Plasmodium falciparum PF3D7_1456400 – Uncharacterized protein

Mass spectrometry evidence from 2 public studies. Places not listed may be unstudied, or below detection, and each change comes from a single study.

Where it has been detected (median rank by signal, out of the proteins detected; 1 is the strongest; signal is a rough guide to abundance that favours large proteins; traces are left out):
  cultured cells: #1800 of 4100 (1 study)
  stage V gametocytes: #1400 of 2300 (1 study)

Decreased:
  GD1 knockout vs wild type, day 3 [Plasmodium falciparum gametocytes in cultured human red blood cells]: 1.5x (n=5)
  GD1 knockout vs wild type, day 5 [Plasmodium falciparum gametocytes in cultured human red blood cells]: 2.8x (n=5)
  DPL deletion vs wild type, day 6 [Plasmodium falciparum IGP2 gametocytes in cultured human red blood cells]: 5.6x (n=4)
  DPL deletion vs wild type, day 9 [Plasmodium falciparum IGP2 gametocytes in cultured human red blood cells]: 7.4x (n=4)
  DPL deletion vs wild type, day 12 [Plasmodium falciparum IGP2 gametocytes in cultured human red blood cells]: 10x (n=4)